TCDM_08240 (Ribonucleoside-diphosphate reductase small chain) in Trypanosoma cruzi

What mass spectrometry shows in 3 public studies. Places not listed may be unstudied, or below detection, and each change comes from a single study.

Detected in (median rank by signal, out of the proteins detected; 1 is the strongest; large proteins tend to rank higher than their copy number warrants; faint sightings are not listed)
* cultured cells  no. 190 of 3200 (3 studies, 79 to 260)
* cultured cells (Trypanosoma cruzi with Rattus norvegicus)  no. 290 of 3100 (1 study)
* cultured cells  no. 1200 of 1900 (1 study)

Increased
* Trypanosoma cruzi Sylvio X10 cell culture-derived trypomastigotes from infected H9-C2 cardiomyocyte cultures vs Trypanosoma cruzi Sylvio X10 epimastigotes from axenic culture; cell-derived trypomastigotes vs epimastigotes: 2.2× (n=4)

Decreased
* Trypanosoma cruzi Sylvio X10 metacyclic trypomastigotes purified from culture vs Trypanosoma cruzi Sylvio X10 epimastigotes from axenic culture; metacyclic trypomastigotes vs epimastigotes: 1.8× (n=4)